LOC107932396, Serine/threonine-protein phosphatase 2A 65 kDa regulatory subunit A beta isoform-like, Gossypium hirsutum

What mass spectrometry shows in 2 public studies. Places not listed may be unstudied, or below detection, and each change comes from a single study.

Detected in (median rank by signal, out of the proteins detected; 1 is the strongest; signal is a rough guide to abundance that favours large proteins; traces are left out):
* mature pollen | #940 of 4400 (1 study)
* pollen | #500 of 810 (1 study)
* pollen, binucleate microspore stage | #2300 of 4500 (1 study)
* pollen, uninucleate microspore stage | #2800 of 4400 (1 study)